# Pseudomonas putida PP_3639, Alkylhydroperoxidase AhpD domain protein [Q88GS9]

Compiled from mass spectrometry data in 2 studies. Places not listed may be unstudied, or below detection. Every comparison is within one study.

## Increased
30 mM NaF vs no NaF in PP_3125 deletion, in Pseudomonas putida KT2440 cells in early exponential growth: 5.4x (n=3)
0.2 mM NaF vs no NaF in crcB deletion, in Pseudomonas putida KT2440 cells in early exponential growth: 5.2x (n=3)
0.5 uM PQQ vs DMSO, start-phase culture, in Pseudomonas putida KT2440 cells: 1.7x (n=4)